## EGK_19750, Prosaposin, Macaca mulatta

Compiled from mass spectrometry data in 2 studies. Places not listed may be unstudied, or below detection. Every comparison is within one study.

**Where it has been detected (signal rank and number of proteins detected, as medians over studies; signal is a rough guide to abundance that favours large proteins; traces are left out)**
- adrenal gland [no. 21 of 7100 (1 study)]
- pituitary gland [no. 34 of 7200 (1 study)]
- thyroid gland [no. 41 of 5000 (1 study)]
- spleen [no. 50 of 6400 (1 study)]
- thymus [no. 69 of 6800 (1 study)]
- hippocampus [no. 72 of 5800 (1 study)]
- hypothalamus [no. 77 of 6100 (1 study)]
- lung [no. 97 of 6200 (1 study)]
- frontal pole [no. 110 of 6000 (1 study)]
- fallopian tube [no. 180 of 6400 (1 study)]
- uterus [no. 160 of 4800 (1 study)]
- superior temporal gyrus [no. 180 of 6000 (1 study)]
- duodenum [no. 190 of 5900 (1 study)]
- ileocecum [no. 190 of 5300 (1 study)]
- cecum [no. 220 of 6500 (1 study)]
- aortic arch [no. 240 of 4800 (1 study)]
- pancreas [no. 250 of 5300 (1 study)]
- carotid artery [no. 440 of 4500 (1 study)]
- ovary [no. 450 of 4400 (1 study)]

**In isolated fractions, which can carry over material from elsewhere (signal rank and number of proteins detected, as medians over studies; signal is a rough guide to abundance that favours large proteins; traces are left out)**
- prefrontal cortex, heat-stable fraction [no. 190 of 1200 (1 study)]

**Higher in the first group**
- elderly (23-27 years) vs young adult (7-8 years), in aortic arch of female rhesus macaques: 1.8x (n=4)